BCAT1 Branched-chain-amino-acid aminotransferase in Bos taurus

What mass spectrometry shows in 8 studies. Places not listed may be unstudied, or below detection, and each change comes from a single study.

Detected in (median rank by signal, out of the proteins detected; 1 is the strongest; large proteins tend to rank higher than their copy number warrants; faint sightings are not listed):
  MDBK cells	rank 830 of 3100 (1 study)
  vitreous humor	rank 550 of 1200 (1 study)
  MDBK cells (Bos taurus with Caprine alphaherpesvirus 1)	rank 920 of 3100 (1 study)
  endometrial epithelial cells	rank 960 of 1700 (1 study)
  anterior pituitary	rank 1600 of 3800 (1 study)
  arcuate nucleus	rank 1800 of 4300 (1 study)
  4-6 cell embryo	rank 1200 of 1600 (1 study)
  granulosa cells	rank 2500 of 4100 (1 study)

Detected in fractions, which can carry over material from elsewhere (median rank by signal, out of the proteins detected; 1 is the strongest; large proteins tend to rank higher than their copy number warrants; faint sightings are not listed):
  uterine fluid, extracellular vesicles	rank 480 of 2100 (1 study)